## CTHT_0054160 14-3-3 domain-containing protein in Chaetomium thermophilum

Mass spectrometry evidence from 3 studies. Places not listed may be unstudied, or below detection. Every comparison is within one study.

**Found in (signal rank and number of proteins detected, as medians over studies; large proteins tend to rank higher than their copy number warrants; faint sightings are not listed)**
- cultured cells | #61 of 5000 (1 study)
- mycelium | #160 of 3700 (1 study)

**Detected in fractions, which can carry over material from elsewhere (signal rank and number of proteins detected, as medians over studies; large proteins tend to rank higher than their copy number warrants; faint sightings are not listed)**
- cultured cells, high-molecular-weight SEC fractions | #46 of 3000 (1 study)